## Metabolites detected in human bone tumour cell lines

Cancer Cell Line Encyclopedia lines classed as bone tumours were grown without treatment and their metabolites and lipids measured by LC-MS. The group mixes osteosarcoma, Ewing sarcoma and chondrosarcoma lines, which differ in cell of origin and driver lesions.

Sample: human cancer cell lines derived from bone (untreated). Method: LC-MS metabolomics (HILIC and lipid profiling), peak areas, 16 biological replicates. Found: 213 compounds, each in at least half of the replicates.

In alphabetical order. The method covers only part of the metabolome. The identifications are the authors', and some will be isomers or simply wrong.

* 1-Methylnicotinamide
* 2'-Deoxyadenosine
* 2'-Deoxycytidine
* 2-Aminoadipic acid
* 2-Hydroxybutyric acid
* 2-Hydroxyglutaric acid
* 2-Oxoglutaric acid
* 3-Methyladipic acid or Pimelic acid
* 3-Phosphoglyceric acid
* 4-Pyridoxic acid
* 5-Hydroxyindoleacetic acid
* 6-Phosphogluconic acid
* Acetylcholine
* Acetylglycine
* Aconitic acid
* Adenine
* Adenosine
* Adipic acid
* Alanine
* Allantoin
* AMP
* Anserine
* Anthranilic acid
* Arginine
* Asparagine
* Aspartic acid
* beta-Alanine
* Betaine
* Butyrylcarnitine or Isobutyrylcarnitine
* cAMP
* CAR 12:0
* CAR 14:0
* CAR 16:0
* CAR 18:0
* CAR 18:1
* CAR 20:4
* CAR 2:0
* CAR 3:0
* CAR 3:0;DC
* CAR 6:0
* Carnitine
* Carnosine
* CE 14:0
* CE 16:0
* CE 16:1
* CE 18:0
* CE 18:1
* CE 18:2
* CE 18:3
* CE 20:3
* CE 20:4
* CE 20:5
* CE 22:6
* Choline
* Citric acid
* Citrulline
* CMP
* Creatine
* Creatinine
* Cystathionine
* Cytidine
* dCMP
* DG 34:1
* DG 34:2
* DG 36:1
* DG 36:2
* Dihydroxyacetone phosphate or Glyceraldehyde 3-phosphate
* Dimethylglycine
* Erythrose 4-phosphate
* Fumaric acid or Maleic acid or 2-Oxoisovaleric acid
* GABA
* Gamma-butyrobetaine
* Glucuronic acid
* Glutamic acid
* Glutamine
* Glutathione
* Glutathione disulfide
* Glycerol 3-phosphate
* Glycerophosphocholine
* Glycine
* GMP
* Guanosine
* Heptanoylcarnitine
* Hexose
* Hexose phosphate
* Histidine
* Homocysteine
* Hydroxyproline
* Hypoxanthine
* Inosine
* Inositol
* Isocitric acid
* Isoleucine
* Kynurenic acid
* Kynurenine
* Lactic acid
* Leucine
* LPC 14:0
* LPC 16:0
* LPC 16:1
* LPC 18:0
* LPC 18:1
* LPC 18:2
* LPC 20:3
* LPC 20:4
* LPC 22:6
* LPE 16:0
* LPE 18:0
* LPE 18:1
* LPE 20:4
* LPE 22:6
* Lysine
* Malic acid
* Malondialdehyde
* Methionine
* Methionine sulfoxide
* N-Carbamoyl-beta-alanine
* NAD+
* NADP+
* Nicotinamide
* NMMA
* Ornithine
* Oxalic acid
* Pantothenic acid
* PC 32:0
* PC 32:1
* PC 32:2
* PC 34:1
* PC 34:2
* PC 34:3
* PC 34:4
* PC 36:1
* PC 36:2
* PC 36:3
* PC 36:4
* PC 38:2
* PC 38:4
* PC 38:5
* PC 38:6
* PC 40:6
* Phenylalanine
* Phosphocreatine
* Phosphoenolpyruvic acid
* Proline
* Putrescine
* Pyroglutamic acid
* Ribose 5-phosphate or Ribulose 5-phosphate
* S-Adenosylhomocysteine
* Sarcosine
* Serine
* Serotonin
* SM 34:1;O2
* SM 34:2;O2
* SM 40:1;O2
* SM with a 14:0 acyl chain
* SM with a 18:0 acyl chain
* SM with a 18:1 acyl chain
* SM with a 18:2 acyl chain
* SM with a 22:1 acyl chain
* SM with a 24:0 acyl chain
* SM with a 24:1 acyl chain
* Sorbitol
* Succinic acid or Methylmalonic acid
* Symmetric dimethylarginine or Asymmetric dimethylarginine
* Taurine
* TG 46:0
* TG 46:1
* TG 46:2
* TG 48:0
* TG 48:1
* TG 48:2
* TG 48:3
* TG 50:0
* TG 50:1
* TG 50:2
* TG 50:3
* TG 52:1
* TG 52:2
* TG 52:3
* TG 52:4
* TG 52:5
* TG 54:1
* TG 54:2
* TG 54:3
* TG 54:4
* TG 54:5
* TG 54:6
* TG 54:7
* TG 56:2
* TG 56:3
* TG 56:4
* TG 56:5
* TG 56:6
* TG 56:7
* TG 56:8
* TG 58:6
* TG 58:7
* TG 58:8
* Thiamine
* Threonine
* Thymidine
* Thymine
* Tryptophan
* Tyrosine
* UDP-galactose or UDP-glucose
* UMP
* Uracil
* Uric acid
* Uridine
* Valerylcarnitine or Isovalerylcarnitine or 2-Methylbutyroylcarnitine
* Valine
* Xanthine
* Xanthosine

Because the group pools several sarcoma types, it describes bone-tumour lines broadly rather than any one disease. The panel includes amino acids, nucleotides, energy metabolites such as creatine and phosphocreatine, acylcarnitines and many neutral and membrane lipids. Metabolites are listed as detected, without ranking by amount.